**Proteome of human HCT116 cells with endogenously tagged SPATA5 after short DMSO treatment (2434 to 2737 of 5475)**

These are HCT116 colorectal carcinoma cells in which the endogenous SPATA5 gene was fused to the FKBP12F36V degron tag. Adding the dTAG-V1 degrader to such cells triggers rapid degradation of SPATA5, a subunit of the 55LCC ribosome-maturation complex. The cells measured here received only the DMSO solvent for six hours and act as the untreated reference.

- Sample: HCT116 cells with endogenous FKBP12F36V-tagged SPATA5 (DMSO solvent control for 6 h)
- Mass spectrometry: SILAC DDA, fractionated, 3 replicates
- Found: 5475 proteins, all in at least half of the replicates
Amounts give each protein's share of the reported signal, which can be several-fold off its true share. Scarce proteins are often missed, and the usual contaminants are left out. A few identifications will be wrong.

symbol	protein name	amount (ppm)
RLIG1	RNA ligase 1	45
TXLNA	Alpha-taxilin	44
TMEM63B	Mechanosensitive cation channel TMEM63B	44
ACSF2	Medium-chain acyl-CoA ligase ACSF2, mitochondrial	44
POLR2C	DNA-directed RNA polymerase II subunit RPB3	44
RAB11FIP1	Rab11 family-interacting protein 1	44
CBX8	Chromobox protein homolog 8	44
ACSL4	Long-chain-fatty-acid--CoA ligase 4	44
TBC1D4	TBC1 domain family member 4	44
PPP2R5E	Serine/threonine-protein phosphatase 2A 56 kDa regulatory subunit epsilon isoform	44
CFL2	Cofilin-2	44
NUP88	Nuclear pore complex protein Nup88	44
OGFOD1	Prolyl 3-hydroxylase OGFOD1	44
TPBG	Trophoblast glycoprotein	44
GDPD1	Lysophospholipase D GDPD1	44
HDDC2	5'-deoxynucleotidase HDDC2	44
P3H1	Prolyl 3-hydroxylase 1	44
ATF3	Cyclic AMP-dependent transcription factor ATF-3	44
ATP2B4	Plasma membrane calcium-transporting ATPase 4	44
RRAS2	Ras-related protein R-Ras2	44
UTRN	Utrophin	44
SDF4	45 kDa calcium-binding protein	44
PDPR	Pyruvate dehydrogenase phosphatase regulatory subunit, mitochondrial	44
DDX51	ATP-dependent RNA helicase DDX51	44
ARFIP2	Arfaptin-2	44
RPL36AL	Ribosomal protein eL42-like	44
NME3	Nucleoside diphosphate kinase 3	44
RAP1A	Ras-related protein Rap-1A	44
ATP6AP1	V-type proton ATPase subunit S1	44
RHOF	Rho-related GTP-binding protein RhoF	43
AGFG1	Arf-GAP domain and FG repeat-containing protein 1	43
FERMT1	Fermitin family homolog 1	43
APP	Amyloid-beta precursor protein	43
CIAO1	Probable cytosolic iron-sulfur protein assembly protein CIAO1	43
MBOAT7	Membrane-bound acylglycerophosphatidylinositol O-acyltransferase MBOAT7	43
TPX2	Targeting protein for Xklp2	43
PTPRF	Receptor-type tyrosine-protein phosphatase F	43
CDK9	Cyclin-dependent kinase 9	43
SLC25A12	Electrogenic aspartate/glutamate antiporter SLC25A12, mitochondrial	43
GGA1	ADP-ribosylation factor-binding protein GGA1	43
FLOT2	Flotillin-2	43
VPS37B	Vacuolar protein sorting-associated protein 37B	43
DPEP1	Dipeptidase 1	43
ELOA	Elongin-A	43
TMEM205	Transmembrane protein 205	43
TACO1	Translational activator of cytochrome c oxidase 1	43
FTO	Alpha-ketoglutarate-dependent dioxygenase FTO	43
NTPCR	Cancer-related nucleoside-triphosphatase	43
PRRC1	Protein PRRC1	43
YTHDC1	YTH domain-containing family protein	43
ARMC10	Armadillo repeat-containing protein 10	43
FLYWCH2	FLYWCH family member 2	43
SPG7	Mitochondrial inner membrane m-AAA protease component paraplegin	43
TBC1D10B	TBC1 domain family member 10B	43
ITSN2	Intersectin-2	43
CRLF3	Cytokine receptor-like factor 3	43
DYNC1I2	Cytoplasmic dynein 1 intermediate chain 2	42
ZNF326	DBIRD complex subunit ZNF326	42
ATP6V1F	V-type proton ATPase subunit F	42
GADD45GIP1	Large ribosomal subunit protein mL64	42
USP8	Ubiquitin carboxyl-terminal hydrolase 8	42
POLR2L	DNA-directed RNA polymerases I, II, and III subunit RPABC5	42
EMC2	ER membrane protein complex subunit 2	42
ACY1	Aminoacylase-1	42
AKAP8	A-kinase anchor protein 8	42
SH3PXD2B	SH3 and PX domain-containing protein 2B	42
UPF2	Regulator of nonsense transcripts 2	42
TOR1AIP2	Torsin-1A-interacting protein 2	42
AKAP9	A-kinase anchor protein 9	42
CD59	CD59 glycoprotein	42
KIF23	Kinesin-like protein KIF23	42
UBE3C	Ubiquitin-protein ligase E3C	42
CD2BP2	CD2 antigen cytoplasmic tail-binding protein 2	42
OXA1L	Mitochondrial inner membrane protein OXA1L	42
MPDU1	Mannose-P-dolichol utilization defect 1 protein	42
C8orf82	UPF0598 protein C8orf82	42
LANCL1	Glutathione S-transferase LANCL1	42
MPP7	MAGUK p55 subfamily member 7	42
TXN2	Thioredoxin, mitochondrial	42
NOP10	H/ACA ribonucleoprotein complex subunit 3	42
NFXL1	NF-X1-type zinc finger protein NFXL1	42
AAAS	Aladin	41
LYN	Tyrosine-protein kinase Lyn	41
MRPS10	Small ribosomal subunit protein uS10m	41
CTSZ	Cathepsin Z	41
WDR82	WD repeat-containing protein 82	41
HEXIM1	Protein HEXIM1	41
NIP7	60S ribosome subunit biogenesis protein NIP7 homolog	41
UBE2G2	Ubiquitin-conjugating enzyme E2 G2	41
ATG4B	Cysteine protease ATG4B	41
SPCS1	Signal peptidase complex subunit 1	41
PAXBP1	PAX3- and PAX7-binding protein 1	41
NAA20	N-alpha-acetyltransferase 20	41
WAPL	Wings apart-like protein homolog	41
COMMD3-BMI1	Polycomb complex protein BMI-1	41
UCHL3	Ubiquitin carboxyl-terminal hydrolase isozyme L3	41
TAF4	Transcription initiation factor TFIID subunit 4	41
MAGI1	Membrane-associated guanylate kinase, WW and PDZ domain-containing protein 1	41
SUGP1	SURP and G-patch domain-containing protein 1	41
TMA16	Translation machinery-associated protein 16	41
EHBP1L1	EH domain-binding protein 1-like protein 1	41
PLCB3	1-phosphatidylinositol 4,5-bisphosphate phosphodiesterase beta-3	41
SNX27	Sorting nexin-27	41
SQLE	Squalene monooxygenase	41
HEBP2	Heme-binding protein 2	41
SPAG9	C-Jun-amino-terminal kinase-interacting protein 4	41
MTIF2	Translation initiation factor IF-2, mitochondrial	41
DIS3L2	DIS3-like exonuclease 2	41
SPEN	Msx2-interacting protein	41
MAGED2	Melanoma-associated antigen D2	41
CRYBG1	Beta/gamma crystallin domain-containing protein 1	41
COA7	Cytochrome c oxidase assembly factor 7	41
ATP1B1	Sodium/potassium-transporting ATPase subunit beta-1	40
TIMM8B	Mitochondrial import inner membrane translocase subunit Tim8 B	40
LRRFIP2	Leucine-rich repeat flightless-interacting protein 2	40
CNOT7	CCR4-NOT transcription complex subunit 7	40
AAMP	Angio-associated migratory cell protein	40
HMGCL	Hydroxymethylglutaryl-CoA lyase, mitochondrial	40
WDR33	pre-mRNA 3' end processing protein WDR33	40
LRSAM1	E3 ubiquitin-protein ligase LRSAM1	40
PPWD1	Peptidylprolyl isomerase domain and WD repeat-containing protein 1	40
DDX41	Probable ATP-dependent RNA helicase DDX41	40
PCYT1A	Choline-phosphate cytidylyltransferase A	40
ERMP1	Endoplasmic reticulum metallopeptidase 1	40
ABCC4	ATP-binding cassette sub-family C member 4	40
RIOX2	Ribosomal oxygenase 2	40
TMEM214	Transmembrane protein 214	40
MIA2	Melanoma inhibitory activity protein 2	40
OSTC	Oligosaccharyltransferase complex subunit OSTC	40
MRPL55	Large ribosomal subunit protein mL55	40
CLNS1A	Methylosome subunit pICln	40
PBRM1	Protein polybromo-1	40
MAK16	Protein MAK16 homolog	40
BNIP1	Vesicle transport protein SEC20	40
STX18	Syntaxin-18	40
PPP1R14B	Protein phosphatase 1 regulatory subunit 14B	40
VPS13C	Intermembrane lipid transfer protein VPS13C	40
WDR75	WD repeat-containing protein 75	40
MED1	Mediator of RNA polymerase II transcription subunit 1	40
EXOSC5	Exosome complex component RRP46	40
KLC2	Kinesin light chain 2	40
CWF19L1	CWF19-like protein 1	40
ARFGAP2	ADP-ribosylation factor GTPase-activating protein 2	40
TATDN1	Deoxyribonuclease TATDN1	39
NCEH1	Neutral cholesterol ester hydrolase 1	39
ATP6AP2	Renin receptor	39
RECQL	ATP-dependent DNA helicase Q1	39
SHPK	Sedoheptulokinase	39
VARS2	Valine--tRNA ligase, mitochondrial	39
CTR9	RNA polymerase-associated protein CTR9 homolog	39
SAP30BP	SAP30-binding protein	39
MRPL23	Large ribosomal subunit protein uL23m	39
TFB1M	Dimethyladenosine transferase 1, mitochondrial	39
TMED4	Transmembrane emp24 domain-containing protein 4	39
RDH11	Retinol dehydrogenase 11	39
C19orf53	Leydig cell tumor 10 kDa protein homolog	39
GTPBP10	GTP-binding protein 10	39
PPP2R1B	Serine/threonine-protein phosphatase 2A 65 kDa regulatory subunit A beta isoform	39
BRD4	Bromodomain-containing protein 4	39
TXLNG	Gamma-taxilin	39
CD47	Leukocyte surface antigen CD47	39
WBP11	WW domain-binding protein 11	39
BID	BH3-interacting domain death agonist	39
ORC4	Origin recognition complex subunit 4	39
MRPS11	Small ribosomal subunit protein uS11m	39
RNF220	E3 ubiquitin-protein ligase RNF220	39
MRPL58	Large ribosomal subunit protein mL62	38
HDHD3	Haloacid dehalogenase-like hydrolase domain-containing protein 3	38
IRF2BP2	Interferon regulatory factor 2-binding protein 2	38
EXOC7	Exocyst complex component 7	38
XAB2	Pre-mRNA-splicing factor SYF1	38
UBAP2	Ubiquitin-associated protein 2	38
LZTFL1	Leucine zipper transcription factor-like protein 1	38
UTP11	Probable U3 small nucleolar RNA-associated protein 11	38
ROCK1	Rho-associated protein kinase 1	38
SNRPB2	U2 small nuclear ribonucleoprotein B''	38
USP19	Ubiquitin carboxyl-terminal hydrolase 19	38
CEP131	Centrosomal protein of 131 kDa	38
RBM33	RNA-binding protein 33	38
GNA11	Guanine nucleotide-binding protein subunit alpha-11	38
MRPS33	Small ribosomal subunit protein mS33	38
SLC27A4	Long-chain fatty acid transport protein 4	38
TMEM11	Transmembrane protein 11, mitochondrial	38
POGZ	Pogo transposable element with ZNF domain	38
NFIC	Nuclear factor 1 C-type	38
COLGALT1	Procollagen galactosyltransferase 1	38
DIDO1	Death-inducer obliterator 1	38
DOHH	Deoxyhypusine hydroxylase	38
ENY2	Transcription and mRNA export factor ENY2	38
MKKS	Alternative protein MKKS	38
TOP2B	DNA topoisomerase 2-beta	38
ARFGAP1	ADP-ribosylation factor GTPase-activating protein 1	38
CREB1	Cyclic AMP-responsive element-binding protein 1	38
CLIP2	CAP-Gly domain-containing linker protein 2	38
PAK4	Serine/threonine-protein kinase PAK 4	38
CDC27	Cell division cycle protein 27 homolog	38
DHX38	Pre-mRNA-splicing factor ATP-dependent RNA helicase PRP16	38
DCUN1D1	DCN1-like protein 1	38
LSM14A	Protein LSM14 homolog A	37
RAD50	DNA repair protein RAD50	37
COX7A2	Cytochrome c oxidase subunit 7A2, mitochondrial	37
SCAF1	Splicing factor, arginine/serine-rich 19	37
RPE	Ribulose-phosphate 3-epimerase	37
CTSA	Lysosomal protective protein	37
DUS1L	tRNA-dihydrouridine(16/17) synthase [NAD(P)(+)]-like	37
IKBIP	Inhibitor of nuclear factor kappa-B kinase-interacting protein	37
UTP23	rRNA-processing protein UTP23 homolog	37
DHFR	Dihydrofolate reductase	37
PBDC1	Protein PBDC1	37
LRRC8E	Volume-regulated anion channel subunit LRRC8E	37
NDUFB11	NADH dehydrogenase [ubiquinone] 1 beta subcomplex subunit 11, mitochondrial	37
ECSIT	Evolutionarily conserved signaling intermediate in Toll pathway, mitochondrial	37
CHCHD6	MICOS complex subunit MIC25	37
MARCHF5	E3 ubiquitin-protein ligase MARCHF5	37
EIF6	Eukaryotic translation initiation factor 6	37
TMTC3	Protein O-mannosyl-transferase TMTC3	37
MRPL42	Large ribosomal subunit protein mL42	37
LUZP1	Leucine zipper protein 1	37
STAMBP	STAM-binding protein	37
SOAT1	Sterol O-acyltransferase 1	37
FAM114A1	Protein NOXP20	37
MORC2	ATPase MORC2	37
LSS	Lanosterol synthase	36
EPN2	Epsin-2	36
PTGR1	Prostaglandin reductase 1	36
DGLUCY	D-glutamate cyclase, mitochondrial	36
NCBP3	Nuclear cap-binding protein subunit 3	36
NCSTN	Nicastrin	36
COX7A2L	Cytochrome c oxidase subunit 7A2-like, mitochondrial	36
PDLIM2	PDZ and LIM domain protein 2	36
LAMTOR3	Ragulator complex protein LAMTOR3	36
NDUFB7	NADH dehydrogenase [ubiquinone] 1 beta subcomplex subunit 7	36
MAP2K3	Dual specificity mitogen-activated protein kinase kinase 3	36
ATP5F1EP2/ATP5F1E	ATP synthase subunit epsilon-like protein, mitochondrial	36
COQ8A	Atypical kinase COQ8A, mitochondrial	36
GFM2	Ribosome-releasing factor 2, mitochondrial	36
XPO7	Exportin-7	36
B2M	Beta-2-microglobulin	36
DCUN1D5	DCN1-like protein 5	36
PTPMT1	Phosphatidylglycerophosphatase and protein-tyrosine phosphatase 1	36
CUX1	Homeobox protein cut-like 1	36
TMX2	Thioredoxin-related transmembrane protein 2	36
LUC7L	Putative RNA-binding protein Luc7-like 1	36
NOL9	Polynucleotide 5'-hydroxyl-kinase NOL9	36
TRRAP	Transformation/transcription domain-associated protein	36
SLK	STE20-like serine/threonine-protein kinase	36
ERCC1	DNA excision repair protein ERCC-1	35
COG1	Conserved oligomeric Golgi complex subunit 1	35
WTAP	Pre-mRNA-splicing regulator WTAP	35
SCYL2	SCY1-like protein 2	35
CNOT9	CCR4-NOT transcription complex subunit 9	35
YY1	Transcriptional repressor protein YY1	35
FAM114A2	Protein FAM114A2	35
POLR3A	DNA-directed RNA polymerase III subunit RPC1	35
STK10	Serine/threonine-protein kinase 10	35
ATP5MK	ATP synthase F(0) complex subunit k, mitochondrial	35
RAD21	Double-strand-break repair protein rad21 homolog	35
SLC4A7	Anion exchange protein	35
PHIP	PH-interacting protein	35
CRTAP	Cartilage-associated protein	35
UBE2S	Ubiquitin-conjugating enzyme E2 S	35
GTF3C2	General transcription factor 3C polypeptide 2	35
MCCC2	Methylcrotonoyl-CoA carboxylase beta chain, mitochondrial	35
CARS2	Probable cysteine--tRNA ligase, mitochondrial	35
ACADS	Short-chain specific acyl-CoA dehydrogenase, mitochondrial	35
MORC3	MORC family CW-type zinc finger protein 3	35
GMPR2	GMP reductase 2	35
PCM1	Pericentriolar material 1 protein	35
PHF6	PHD finger protein 6	35
DNAJC1	DnaJ homolog subfamily C member 1	35
KPNA1	Importin subunit alpha-5	35
OVCA2	Esterase OVCA2	35
ZFP91	E3 ubiquitin-protein ligase ZFP91	35
TJP2	Tight junction protein 2	35
RIN1	Ras and Rab interactor 1	35
ANAPC7	Anaphase-promoting complex subunit 7	35
C11orf68	UPF0696 protein C11orf68	35
LAS1L	Ribosomal biogenesis protein LAS1L	35
DPP9	Dipeptidyl peptidase 9	34
PALS2	Protein PALS2	34
ADISSP	Adipose-secreted signaling protein	34
OSGEP	tRNA N6-adenosine threonylcarbamoyltransferase	34
GATC	Glutamyl-tRNA(Gln) amidotransferase subunit C, mitochondrial	34
SDC4	Syndecan-4	34
ETFDH	Electron transfer flavoprotein-ubiquinone oxidoreductase, mitochondrial	34
CDK5RAP3	CDK5 regulatory subunit-associated protein 3	34
ZNF280C	Zinc finger protein 280C	34
TGM2	Protein-glutamine gamma-glutamyltransferase 2	34
MRPS21	Small ribosomal subunit protein bS21m	34
CASP8	Caspase-8	34
GTSF1	Gametocyte-specific factor 1	34
GSTZ1	Maleylacetoacetate isomerase	34
SRGAP1	SLIT-ROBO Rho GTPase-activating protein 1	34
PHLDB3	Pleckstrin homology-like domain family B member 3	34
GTF3C4	General transcription factor 3C polypeptide 4	34
COQ6	Ubiquinone biosynthesis monooxygenase COQ6, mitochondrial	34
DUSP12	Dual specificity protein phosphatase 12	34
SF3B4	Splicing factor 3B subunit 4	34
STX3	Syntaxin-3	34
SDCBP	Syntenin-1	34
DNAJB6	DnaJ homolog subfamily B member 6	34
PAIP1	Polyadenylate-binding protein-interacting protein 1	34
NRBP1	Nuclear receptor-binding protein	34
ARL1	ADP-ribosylation factor-like protein 1	34